## TNNT1, Troponin T, slow skeletal muscle, Homo sapiens

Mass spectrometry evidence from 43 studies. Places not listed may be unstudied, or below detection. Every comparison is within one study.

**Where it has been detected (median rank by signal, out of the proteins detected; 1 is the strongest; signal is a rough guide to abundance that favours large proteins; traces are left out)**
- type 1 skeletal muscle fibers; no. 7 of 1900 (1 study)
- soleus muscle; no. 12 of 4700 (2 studies, 6 to 18)
- skeletal muscle; no. 24 of 2100 (17 studies, middle half 18 to 34)
- skeletal muscle fibers; no. 31 of 2200 (7 studies, 12 to 170)
- muscle-tendon tissue; no. 64 of 3000 (1 study)
- type 2 skeletal muscle fibers; no. 68 of 1900 (1 study)
- skeletal muscle interstitial fluid; no. 55 of 380 (1 study)
- anus; no. 260 of 2600 (1 study)
- tonsil; no. 600 of 2200 (1 study)
- stool; no. 260 of 370 (1 study)
- myotubes; no. 810 of 3700 (2 studies, 340 to 1300)
- outer annulus fibrosus; no. 590 of 1500 (1 study)
- oral squamous cell carcinoma; no. 1000 of 4600 (1 study)
- skull bone marrow; no. 1100 of 4300 (1 study)
- thyroid; no. 810 of 2200 (1 study)
- iPSC-derived myoblasts; no. 1500 of 5700 (1 study)
- feces (microbial community with Homo sapiens); no. 1300 of 3000 (1 study)
- intervertebral disc; no. 880 of 1400 (1 study)
- metastatic pancreatic ductal adenocarcinoma tumor; no. 2000 of 7000 (1 study)
- pelvis; no. 1800 of 5400 (1 study)
- visceral adipose tissue; no. 1300 of 2500 (1 study)
- skull; no. 2100 of 5100 (1 study)
- midbrain organoids; no. 3600 of 6300 (1 study)
- head and neck squamous cell carcinoma tumor; no. 4400 of 9200 (1 study)

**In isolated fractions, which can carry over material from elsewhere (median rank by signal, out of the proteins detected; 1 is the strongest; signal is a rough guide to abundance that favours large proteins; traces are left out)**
- skeletal muscle, mitochondria-enriched fraction; no. 88 of 1100 (1 study)

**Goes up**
- follistatin vs untreated [human embryonic stem cell-derived skeletal muscle myotubes (GENEA016 line) differentiated in culture]: 1.5× (n=3)
- differentiation day 2 (48 h) vs proliferating myoblasts (day -1) [immortalized human KM155C25 skeletal muscle satellite cells]: 2× (n=3)
- differentiation day 3 (72 h) vs proliferating myoblasts (day -1) [immortalized human KM155C25 skeletal muscle satellite cells]: 4.1× (n=3)
- differentiation day 4 (96 h) vs proliferating myoblasts (day -1) [immortalized human KM155C25 skeletal muscle satellite cells]: 5.5× (n=3)
- IGF1 supplementation vs none, day 3 of differentiation [primary human myotubes differentiated in culture from skeletal muscle myoblasts in serum-free medium]: 1.9× (n=4)
- IGF1 supplementation vs none, day 5 of differentiation [primary human myotubes differentiated in culture from skeletal muscle myoblasts in serum-free medium]: 2.5× (n=4)
- IGF1 supplementation vs none, day 8 of differentiation [primary human myotubes differentiated in culture from skeletal muscle myoblasts in serum-free medium]: 2.1× (n=4)
- IGF1 supplementation vs none, day 9 of differentiation [primary human myotubes differentiated in culture from skeletal muscle myoblasts in serum-free medium]: 1.8× (n=4); this study has 3 more such comparisons

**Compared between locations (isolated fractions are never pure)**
- type II vs type I fibers, before training [Homo sapiens skeletal muscle]: 45× lower (n=12)
- type II vs type I fibers, before training [Homo sapiens skeletal muscle]: 37× lower (n=12)
- fast-twitch vs slow-twitch fibers, before training [Homo sapiens skeletal muscle fibers]: 80× lower (n=5)
- type 2 vs type 1 fibres, before training [Homo sapiens]: 21× lower (n=5)